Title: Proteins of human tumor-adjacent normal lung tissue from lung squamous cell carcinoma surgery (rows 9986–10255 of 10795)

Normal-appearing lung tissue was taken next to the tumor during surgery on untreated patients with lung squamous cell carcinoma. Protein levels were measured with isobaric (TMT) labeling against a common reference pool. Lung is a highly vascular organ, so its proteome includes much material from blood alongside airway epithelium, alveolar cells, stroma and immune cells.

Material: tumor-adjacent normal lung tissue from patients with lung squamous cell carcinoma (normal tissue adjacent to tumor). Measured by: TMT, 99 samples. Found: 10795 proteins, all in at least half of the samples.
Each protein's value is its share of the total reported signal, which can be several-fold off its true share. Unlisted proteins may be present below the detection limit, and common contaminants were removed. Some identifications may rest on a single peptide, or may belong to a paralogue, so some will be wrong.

SLC52A2 (Solute carrier family 52, riboflavin transporter, member 2): 0.91 ppm, found in 66 of 99; MAGEA10 (Melanoma-associated antigen 10): 0.91 ppm, found in 55 of 99; FBF1 (Fas-binding factor 1): 0.91 ppm, found in 81 of 99; SLCO4C1 (Solute carrier organic anion transporter family member 4C1): 0.91 ppm, found in 77 of 99; YIPF1 (Protein YIPF1): 0.91 ppm, found in 95 of 99; TLR5 (Toll-like receptor 5): 0.9 ppm, found in 77 of 99; PCDH18 (Protocadherin-18): 0.9 ppm, found in 91 of 99; ARG2 (Arginase-2, mitochondrial): 0.9 ppm, found in 76 of 99; HHIP (Hedgehog-interacting protein): 0.9 ppm, found in 68 of 99; APOL6 (Apolipoprotein L6): 0.9 ppm, found in 72 of 99; MT-ND4 (NADH-ubiquinone oxidoreductase chain 4): 0.9 ppm, found in 77 of 99; PRR5L (Proline-rich protein 5-like): 0.9 ppm, found in 80 of 99; IPMK (Inositol polyphosphate multikinase): 0.9 ppm, found in 51 of 99; BIRC5 (Baculoviral IAP repeat-containing protein 5): 0.9 ppm, found in 95 of 99; TMPRSS11E (Transmembrane protease serine 11E): 0.9 ppm, found in 77 of 99; ATP1B2 (Sodium/potassium-transporting ATPase subunit beta-2): 0.9 ppm, found in 67 of 99; ENSG00000285025: 0.9 ppm, found in 59 of 99; SLC35A1 (CMP-sialic acid transporter): 0.9 ppm, found in 59 of 99; SOST (Sclerostin): 0.9 ppm, found in 77 of 99; ZBTB12 (Zinc finger and BTB domain-containing protein 12): 0.89 ppm, found in 85 of 99; MARK4 (MAP/microtubule affinity-regulating kinase 4): 0.89 ppm, found in 85 of 99; PTCD2 (Pentatricopeptide repeat-containing protein 2, mitochondrial): 0.89 ppm, found in 84 of 99; CCL19 (C-C motif chemokine 19): 0.89 ppm, found in 79 of 99.
ZNF76 (Zinc finger protein 76): 0.89 ppm, found in 74 of 99; PLA2G12B (Group XIIB secretory phospholipase A2-like protein): 0.89 ppm, found in 76 of 99; TMEM131L (Transmembrane protein 131-like): 0.89 ppm, found in 95 of 99; CDNF (Cerebral dopamine neurotrophic factor): 0.89 ppm, found in 82 of 99; PIK3R5 (Phosphoinositide 3-kinase regulatory subunit 5): 0.88 ppm, found in 85 of 99; CSF1 (Macrophage colony-stimulating factor 1): 0.88 ppm, found in 82 of 99; B3GNT5 (Lactosylceramide 1,3-N-acetyl-beta-D-glucosaminyltransferase): 0.88 ppm, found in 75 of 99; SUSD5 (Sushi domain-containing protein 5): 0.88 ppm, found in 80 of 99; C16orf86 (Uncharacterized protein C16orf86): 0.88 ppm, found in 72 of 99; KCNMA1 (Calcium-activated potassium channel subunit alpha-1): 0.88 ppm, found in 81 of 99; ZBTB3 (Zinc finger and BTB domain-containing protein 3): 0.88 ppm, found in 81 of 99; FAM219A (Protein FAM219A): 0.88 ppm, found in 90 of 99; CRB3 (Protein crumbs homolog 3): 0.87 ppm, found in 82 of 99; PACRGL (PACRG-like protein): 0.87 ppm, found in 68 of 99; SLF2 (SMC5-SMC6 complex localization factor protein 2): 0.87 ppm, found in 84 of 99; ZNF184 (Zinc finger protein 184): 0.87 ppm, found in 95 of 99; HNRNPA1L2 (Heterogeneous nuclear ribonucleoprotein A1-like 2): 0.87 ppm, found in 85 of 99; PKIB (cAMP-dependent protein kinase inhibitor beta): 0.87 ppm, found in 80 of 99; CPS1 (Carbamoyl-phosphate synthase [ammonia], mitochondrial): 0.87 ppm, found in 59 of 99; CARD10 (Caspase recruitment domain-containing protein 10): 0.87 ppm, found in 77 of 99; SIGLEC14 (Sialic acid-binding Ig-like lectin 14): 0.87 ppm, found in 65 of 99; FOXN3 (Forkhead box protein N3): 0.86 ppm, found in 72 of 99; KMT5B (Histone-lysine N-methyltransferase KMT5B): 0.86 ppm, found in 95 of 99.
LRATD1 (Protein LRATD1): 0.86 ppm, found in 81 of 99; PCNX3 (Pecanex-like protein 3): 0.86 ppm, found in 89 of 99; GRTP1 (Growth hormone-regulated TBC protein 1): 0.86 ppm, found in 87 of 99; TCTN2 (Tectonic-2): 0.85 ppm, found in 58 of 99; TTC22 (Tetratricopeptide repeat protein 22): 0.85 ppm, found in 55 of 99; PNMA2 (Paraneoplastic antigen Ma2): 0.85 ppm, found in 77 of 99; GSTT2B (Glutathione S-transferase theta-2B): 0.85 ppm, found in 91 of 99; TNKS (Poly [ADP-ribose] polymerase tankyrase-1): 0.85 ppm, found in 85 of 99; TXLNB (Beta-taxilin): 0.85 ppm, found in 67 of 99; PRSS57 (Serine protease 57): 0.85 ppm, found in 75 of 99; NAA11 (N-alpha-acetyltransferase 11): 0.84 ppm, found in 77 of 99; KIF5C (Kinesin heavy chain isoform 5C): 0.84 ppm, found in 95 of 99; RHOBTB3 (Rho-related BTB domain-containing protein 3): 0.84 ppm, found in 90 of 99; EIF4EBP3 (Eukaryotic translation initiation factor 4E-binding protein 3): 0.84 ppm, found in 86 of 99; ZBTB47 (Zinc finger and BTB domain-containing protein 47): 0.84 ppm, found in 90 of 99; TBC1D12 (TBC1 domain family member 12): 0.84 ppm, found in 72 of 99; AKIP1 (A-kinase-interacting protein 1): 0.83 ppm, found in 77 of 99; NACC2 (Nucleus accumbens-associated protein 2): 0.83 ppm, found in 86 of 99; EME1 (Structure-specific endonuclease subunit EME1): 0.83 ppm, found in 85 of 99; CBFA2T3 (Protein CBFA2T3): 0.83 ppm; ASH1L (Histone-lysine N-methyltransferase ASH1L): 0.83 ppm, found in 95 of 99; JADE1 (Protein Jade-1): 0.83 ppm, found in 72 of 99; RIPK4 (Receptor-interacting serine/threonine-protein kinase 4): 0.83 ppm, found in 85 of 99.
SSX2IP (Afadin- and alpha-actinin-binding protein): 0.83 ppm, found in 67 of 99; BACH2 (Transcription regulator protein BACH2): 0.82 ppm, found in 57 of 99; GTSF1 (Gametocyte-specific factor 1): 0.82 ppm, found in 63 of 99; PSEN2 (Presenilin-2): 0.82 ppm, found in 85 of 99; ODAD3 (Outer dynein arm-docking complex subunit 3): 0.82 ppm, found in 62 of 99; MFSD4B (Sodium-dependent glucose transporter 1): 0.82 ppm, found in 80 of 99; DYDC2 (DPY30 domain-containing protein 2): 0.81 ppm, found in 77 of 99; TTMP (TPA-induced transmembrane protein): 0.81 ppm, found in 87 of 99; PRICKLE3 (Prickle planar cell polarity protein 3): 0.81 ppm, found in 91 of 99; AMMECR1 (Nuclear protein AMMECR1): 0.81 ppm, found in 82 of 99; AURKAIP1 (Small ribosomal subunit protein mS38): 0.81 ppm, found in 69 of 99; MZT2A (Mitotic-spindle organizing protein 2A): 0.81 ppm, found in 90 of 99; ENKD1 (Enkurin domain-containing protein 1): 0.81 ppm, found in 77 of 99; ANKRD65 (Ankyrin repeat domain-containing protein 65): 0.81 ppm, found in 78 of 99; ARHGAP39 (Rho GTPase-activating protein 39): 0.81 ppm, found in 85 of 99; RBM48 (RNA-binding protein 48): 0.81 ppm, found in 91 of 99; ACTRT1 (Actin-related protein T1): 0.81 ppm, found in 85 of 99; TNKS2 (Poly [ADP-ribose] polymerase tankyrase-2): 0.81 ppm, found in 65 of 99; TMEM186 (Transmembrane protein 186): 0.81 ppm, found in 76 of 99; STEAP1 (STEAP1 protein): 0.8 ppm, found in 69 of 99; IGHV1-58 (Immunoglobulin heavy variable 1-58): 0.8 ppm, found in 72 of 99; SLC39A9 (Zinc transporter ZIP9): 0.8 ppm, found in 67 of 99; PRDM6 (Putative histone-lysine N-methyltransferase PRDM6): 0.8 ppm, found in 85 of 99.
CLCN6 (H(+)/Cl(-) exchange transporter 6): 0.8 ppm, found in 77 of 99; GPR39 (G-protein coupled receptor 39): 0.8 ppm, found in 71 of 99; UBXN11 (UBX domain-containing protein 11): 0.8 ppm, found in 71 of 99; NOMO1 (BOS complex subunit NOMO1): 0.8 ppm, found in 71 of 99; GPM6B (Neuronal membrane glycoprotein M6-b): 0.8 ppm, found in 72 of 99; FBXL4 (F-box/LRR-repeat protein 4): 0.79 ppm, found in 82 of 99; FANCE (Fanconi anemia group E protein): 0.79 ppm, found in 54 of 99; FAM20A (Pseudokinase FAM20A): 0.79 ppm, found in 85 of 99; ATF6B (Cyclic AMP-dependent transcription factor ATF-6 beta): 0.79 ppm, found in 71 of 99; LTF (Lactotransferrin): 0.79 ppm, found in 86 of 99; SFR1 (Swi5-dependent recombination DNA repair protein 1 homolog): 0.79 ppm, found in 86 of 99; SNAPC1 (snRNA-activating protein complex subunit 1): 0.79 ppm, found in 59 of 99; SCNM1 (Sodium channel modifier 1): 0.79 ppm, found in 72 of 99; MT1A (Metallothionein-1A): 0.79 ppm, found in 90 of 99; NPR1 (Atrial natriuretic peptide receptor 1): 0.78 ppm, found in 58 of 99; BBS1 (BBSome complex member BBS1): 0.78 ppm, found in 94 of 99; STARD8 (StAR-related lipid transfer protein 8): 0.78 ppm, found in 54 of 99; TRIM62 (E3 ubiquitin-protein ligase TRIM62): 0.78 ppm, found in 81 of 99; SPATA33 (Spermatogenesis-associated protein 33): 0.78 ppm, found in 76 of 99; DNAJC24 (DnaJ homolog subfamily C member 24): 0.78 ppm, found in 77 of 99; METTL8 (tRNA N(3)-cytidine methyltransferase METTL8, mitochondrial): 0.78 ppm, found in 85 of 99; TRMT2B (tRNA (uracil-5-)-methyltransferase homolog B): 0.78 ppm, found in 61 of 99; PCYT1B (Choline-phosphate cytidylyltransferase B): 0.77 ppm, found in 71 of 99.
IL18R1 (Interleukin-18 receptor 1): 0.77 ppm, found in 68 of 99; CSPP1 (Centrosome and spindle pole-associated protein 1): 0.77 ppm, found in 76 of 99; SEMA6B (Semaphorin-6B): 0.77 ppm, found in 82 of 99; HLA-DOB (HLA class II histocompatibility antigen, DO beta chain): 0.77 ppm, found in 91 of 99; ST3GAL4 (CMP-N-acetylneuraminate-beta-galactosamide-alpha-2,3-sialyltransferase 4): 0.77 ppm, found in 80 of 99; ENSG00000175854: 0.77 ppm, found in 82 of 99; MLLT11 (Protein AF1q): 0.77 ppm, found in 81 of 99; IRX3 (Iroquois-class homeodomain protein IRX-3): 0.77 ppm, found in 70 of 99; CBLC (E3 ubiquitin-protein ligase CBL-C): 0.77 ppm, found in 90 of 99; FSTL3 (Follistatin-related protein 3): 0.76 ppm, found in 95 of 99; RNF130 (E3 ubiquitin-protein ligase RNF130): 0.76 ppm, found in 87 of 99; LRIG3 (Leucine-rich repeats and immunoglobulin-like domains protein 3): 0.76 ppm; KLK14 (Kallikrein-14): 0.76 ppm, found in 70 of 99; GNA14 (Guanine nucleotide-binding protein subunit alpha-14): 0.76 ppm, found in 76 of 99; DNAJC12 (DnaJ homolog subfamily C member 12): 0.76 ppm; DHRS2 (Dehydrogenase/reductase SDR family member 2, mitochondrial): 0.76 ppm, found in 53 of 99; CADM3 (Cell adhesion molecule 3): 0.76 ppm, found in 68 of 99; SGK1 (Serine/threonine-protein kinase Sgk1): 0.76 ppm, found in 80 of 99; CDK10 (Cyclin-dependent kinase 10): 0.76 ppm, found in 84 of 99; GCAT (2-amino-3-ketobutyrate coenzyme A ligase, mitochondrial): 0.76 ppm, found in 78 of 99; THNSL2 (Threonine synthase-like 2): 0.76 ppm, found in 67 of 99; SLC35F2 (Solute carrier family 35 member F2): 0.76 ppm, found in 75 of 99; FAM193B (Protein FAM193B): 0.76 ppm, found in 78 of 99.
NFKBIL1 (NF-kappa-B inhibitor-like protein 1): 0.75 ppm, found in 68 of 99; TLE2 (Transducin-like enhancer protein 2): 0.75 ppm, found in 73 of 99; DYNLRB2 (Dynein light chain roadblock-type 2): 0.75 ppm, found in 63 of 99; LCA5 (Lebercilin): 0.75 ppm, found in 81 of 99; ZNF74 (Zinc finger protein 74): 0.75 ppm, found in 81 of 99; SHQ1 (Protein SHQ1 homolog): 0.75 ppm, found in 64 of 99; SMIM8 (Small integral membrane protein 8): 0.74 ppm, found in 72 of 99; HSD11B2 (11-beta-hydroxysteroid dehydrogenase type 2): 0.74 ppm, found in 81 of 99; GTPBP8 (GTP-binding protein 8): 0.74 ppm, found in 80 of 99; PHOSPHO1 (Phosphoethanolamine/phosphocholine phosphatase): 0.74 ppm, found in 55 of 99; CCDC181 (Coiled-coil domain-containing protein 181): 0.74 ppm, found in 86 of 99; TAF1C (TATA box-binding protein-associated factor RNA polymerase I subunit C): 0.74 ppm, found in 73 of 99; NOTCH4 (Neurogenic locus notch homolog protein 4): 0.73 ppm, found in 55 of 99; ZSCAN32 (Zinc finger and SCAN domain-containing protein 32): 0.73 ppm, found in 69 of 99; DNAI2 (Dynein axonemal intermediate chain 2): 0.73 ppm, found in 71 of 99; PIMREG (Protein PIMREG): 0.73 ppm, found in 62 of 99; TCTN1 (Tectonic-1): 0.73 ppm, found in 81 of 99; PDE1B (Dual specificity calcium/calmodulin-dependent 3',5'-cyclic nucleotide phosphodiesterase 1B): 0.73 ppm, found in 81 of 99; AKAP5 (A-kinase anchor protein 5): 0.73 ppm, found in 81 of 99; ALOX12 (Polyunsaturated fatty acid lipoxygenase ALOX12): 0.73 ppm, found in 68 of 99; TESK1 (Dual specificity testis-specific protein kinase 1): 0.73 ppm, found in 87 of 99; BNIPL (Bcl-2/adenovirus E1B 19 kDa-interacting protein 2-like protein): 0.73 ppm, found in 63 of 99; PPP1R35 (Protein phosphatase 1 regulatory subunit 35): 0.73 ppm, found in 72 of 99.
DCAF15 (DDB1- and CUL4-associated factor 15): 0.73 ppm, found in 95 of 99; CNNM2 (Metal transporter CNNM2): 0.73 ppm, found in 60 of 99; KCTD20 (BTB/POZ domain-containing protein KCTD20): 0.72 ppm, found in 77 of 99; ENSG00000254996: 0.72 ppm, found in 72 of 99; CKAP2L (Cytoskeleton-associated protein 2-like): 0.72 ppm, found in 89 of 99; CENPN (Centromere protein N): 0.72 ppm; GAREM1 (GRB2-associated and regulator of MAPK protein 1): 0.72 ppm, found in 73 of 99; PRDM1 (PR domain zinc finger protein 1): 0.72 ppm; ODAD1 (Outer dynein arm-docking complex subunit 1): 0.72 ppm, found in 66 of 99; ADIPOR1 (Adiponectin receptor protein 1): 0.72 ppm, found in 85 of 99; TBX5 (T-box transcription factor TBX5): 0.72 ppm, found in 72 of 99; LSM10 (U7 snRNA-associated Sm-like protein LSm10): 0.72 ppm, found in 52 of 99; SS18L2 (SS18-like protein 2): 0.71 ppm, found in 77 of 99; SCUBE2 (Signal peptide, CUB and EGF-like domain-containing protein 2): 0.71 ppm, found in 73 of 99; POMT2 (Protein O-mannosyl-transferase 2): 0.71 ppm, found in 62 of 99; ATP6V0C (V-type proton ATPase 16 kDa proteolipid subunit c): 0.71 ppm, found in 74 of 99; SLC16A10 (Monocarboxylate transporter 10): 0.71 ppm, found in 72 of 99; FAM161A (Protein FAM161A): 0.71 ppm, found in 95 of 99; THRA (Thyroid hormone receptor alpha): 0.71 ppm, found in 81 of 99; ENSG00000276234: 0.71 ppm, found in 95 of 99; ELK3 (ETS domain-containing protein Elk-3): 0.71 ppm, found in 72 of 99; TFF3 (Trefoil factor 3): 0.71 ppm, found in 57 of 99; ZNF174 (Zinc finger protein 174): 0.71 ppm, found in 90 of 99.
PCGF1 (Polycomb group RING finger protein 1): 0.7 ppm, found in 77 of 99; GLB1L (Beta-galactosidase-1-like protein): 0.7 ppm, found in 77 of 99; EDEM1 (ER degradation-enhancing alpha-mannosidase-like protein 1): 0.7 ppm, found in 80 of 99; CEP70 (Centrosomal protein of 70 kDa): 0.7 ppm, found in 56 of 99; NOMO3 (BOS complex subunit NOMO3): 0.7 ppm, found in 52 of 99; KDR (Vascular endothelial growth factor receptor 2): 0.7 ppm, found in 63 of 99; TTC31 (Tetratricopeptide repeat protein 31): 0.7 ppm, found in 81 of 99; TRIM8 (E3 ubiquitin-protein ligase TRIM8): 0.7 ppm, found in 75 of 99; TSPYL2 (Testis-specific Y-encoded-like protein 2): 0.7 ppm, found in 76 of 99; UTY (Histone demethylase UTY): 0.7 ppm, found in 72 of 99; ZBTB5 (Zinc finger and BTB domain-containing protein 5): 0.7 ppm, found in 62 of 99; INTS6L (Integrator complex subunit 6-like): 0.7 ppm, found in 71 of 99; GPSM2 (G-protein-signaling modulator 2): 0.7 ppm, found in 64 of 99; LNX1 (E3 ubiquitin-protein ligase LNX): 0.69 ppm, found in 62 of 99; LRP6 (Low-density lipoprotein receptor-related protein 6): 0.69 ppm, found in 68 of 99; EGFL7 (Epidermal growth factor-like protein 7): 0.69 ppm, found in 89 of 99; GATA6 (Transcription factor GATA-6): 0.69 ppm, found in 63 of 99; TEKT3 (Tektin-3): 0.69 ppm, found in 71 of 99; SLC49A4 (Solute carrier family 49 member 4): 0.69 ppm, found in 86 of 99; TCEAL5 (Transcription elongation factor A protein-like 5): 0.69 ppm, found in 62 of 99; CXCR4 (C-X-C chemokine receptor type 4): 0.69 ppm, found in 91 of 99; LMBR1 (Limb region 1 protein homolog): 0.69 ppm, found in 76 of 99; USP28 (Ubiquitin carboxyl-terminal hydrolase 28): 0.69 ppm, found in 65 of 99.
DNASE1L3 (Deoxyribonuclease gamma): 0.68 ppm, found in 57 of 99; TOX2 (TOX high mobility group box family member 2): 0.68 ppm, found in 86 of 99; TSPYL4 (Testis-specific Y-encoded-like protein 4): 0.68 ppm, found in 72 of 99; ZNF646 (Zinc finger protein 646): 0.68 ppm, found in 75 of 99; MT3 (Metallothionein-3): 0.68 ppm, found in 94 of 99; CXCL9 (C-X-C motif chemokine 9): 0.68 ppm, found in 82 of 99; WNT4 (Protein Wnt-4): 0.68 ppm, found in 68 of 99; BTG2 (Protein BTG2): 0.68 ppm, found in 58 of 99; ATP2C2 (Calcium-transporting ATPase type 2C member 2): 0.68 ppm, found in 70 of 99; TRIM16 (Tripartite motif-containing protein 16): 0.68 ppm, found in 80 of 99; NOS2 (Nitric oxide synthase, inducible): 0.68 ppm, found in 63 of 99; TMEM164 (Transmembrane protein 164): 0.68 ppm, found in 77 of 99; ENSG00000101307: 0.68 ppm, found in 76 of 99; SLC12A8 (Solute carrier family 12 member 8): 0.67 ppm, found in 77 of 99; SKI (Ski oncogene): 0.67 ppm, found in 64 of 99; TNFRSF21 (Tumor necrosis factor receptor superfamily member 21): 0.67 ppm, found in 91 of 99; SESN2 (Sestrin-2): 0.67 ppm, found in 94 of 99; SUPT3H (Transcription initiation protein SPT3 homolog): 0.67 ppm, found in 91 of 99; ST6GALNAC5 (Alpha-N-acetylgalactosaminide alpha-2,6-sialyltransferase 5): 0.67 ppm, found in 59 of 99; GLUD2 (Glutamate dehydrogenase 2, mitochondrial): 0.67 ppm, found in 63 of 99; SPPL3 (Signal peptide peptidase-like 3): 0.67 ppm, found in 61 of 99; HELB (DNA helicase B): 0.67 ppm, found in 75 of 99; KLHL18 (Kelch-like protein 18): 0.67 ppm, found in 77 of 99.
ASB8 (Ankyrin repeat and SOCS box protein 8): 0.67 ppm, found in 78 of 99; RAD51 (DNA repair protein RAD51 homolog 1): 0.67 ppm, found in 81 of 99; ATP6V0A4 (V-type proton ATPase 116 kDa subunit a 4): 0.66 ppm, found in 72 of 99; HSD17B2 (17-beta-hydroxysteroid dehydrogenase type 2): 0.66 ppm, found in 65 of 99; SLC7A11 (Cystine/glutamate transporter): 0.66 ppm, found in 90 of 99; ABHD2 (Monoacylglycerol lipase ABHD2): 0.66 ppm, found in 75 of 99; CD320 (CD320 antigen): 0.66 ppm, found in 86 of 99; TYRO3 (Tyrosine-protein kinase receptor TYRO3): 0.66 ppm, found in 54 of 99; CTDSPL (CTD small phosphatase-like protein): 0.66 ppm, found in 77 of 99; NR4A1 (Nuclear receptor subfamily 4immunitygroup A member 1): 0.66 ppm, found in 76 of 99; MEOX2 (Homeobox protein MOX-2): 0.66 ppm, found in 89 of 99; MNS1 (Meiosis-specific nuclear structural protein 1): 0.66 ppm, found in 77 of 99; DTL (Denticleless protein homolog): 0.66 ppm, found in 98 of 99; TMEM39B (Transmembrane protein 39B): 0.65 ppm, found in 77 of 99; SKA2 (Spindle and kinetochore-associated protein 2): 0.65 ppm, found in 80 of 99; SLC37A1 (Glucose-6-phosphate exchanger SLC37A1): 0.65 ppm, found in 71 of 99; ABTB2 (Ankyrin repeat and BTB/POZ domain-containing protein 2): 0.65 ppm, found in 75 of 99; SOX8 (Transcription factor SOX-8): 0.65 ppm, found in 64 of 99; INAVA (Innate immunity activator protein): 0.65 ppm, found in 77 of 99; PIPOX (Peroxisomal sarcosine oxidase): 0.65 ppm, found in 52 of 99; KIAA0040 (Uncharacterized protein KIAA0040): 0.65 ppm, found in 51 of 99; KIAA0232 (Uncharacterized protein KIAA0232): 0.65 ppm, found in 69 of 99; TEF (Thyrotroph embryonic factor): 0.65 ppm, found in 67 of 99.
STRIP2 (Striatin-interacting protein 2): 0.65 ppm, found in 72 of 99; LATS2 (Serine/threonine-protein kinase LATS2): 0.65 ppm, found in 60 of 99; ATAD3B (ATPase family AAA domain-containing protein 3B): 0.64 ppm, found in 85 of 99; JSRP1 (Junctional sarcoplasmic reticulum protein 1): 0.64 ppm, found in 71 of 99; BPIFB2 (BPI fold-containing family B member 2): 0.64 ppm, found in 61 of 99; APH1A (Gamma-secretase subunit APH-1A): 0.64 ppm, found in 67 of 99; IFI27L2 (Interferon alpha-inducible protein 27-like protein 2): 0.64 ppm, found in 73 of 99; SRCAP (Helicase SRCAP): 0.64 ppm, found in 68 of 99; FRMD3 (FERM domain-containing protein 3): 0.64 ppm, found in 57 of 99; A4GALT (Lactosylceramide 4-alpha-galactosyltransferase): 0.64 ppm, found in 72 of 99; PCBP4 (Poly(rC)-binding protein 4): 0.64 ppm, found in 61 of 99; CENPU (Centromere protein U): 0.64 ppm, found in 63 of 99; IRX2 (Iroquois-class homeodomain protein IRX-2): 0.64 ppm, found in 58 of 99; SLAIN1 (SLAIN motif-containing protein 1): 0.64 ppm, found in 86 of 99; CNOT6 (CCR4-NOT transcription complex subunit 6): 0.64 ppm, found in 57 of 99; MDFIC (MyoD family inhibitor domain-containing protein): 0.64 ppm, found in 56 of 99; GAB3 (GRB2-associated-binding protein 3): 0.64 ppm, found in 86 of 99.